Sus scrofa Amyloid beta protein binding family A member 1 (APBA1) [I3L664]

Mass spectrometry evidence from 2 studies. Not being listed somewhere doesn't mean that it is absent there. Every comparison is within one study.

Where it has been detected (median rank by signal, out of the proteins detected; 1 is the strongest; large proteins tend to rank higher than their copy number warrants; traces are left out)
• caudate nucleus: #2500 of 5100 (1 study)
• cerebral cortex: #2600 of 4600 (1 study)
• pituitary gland: #4400 of 6400 (1 study)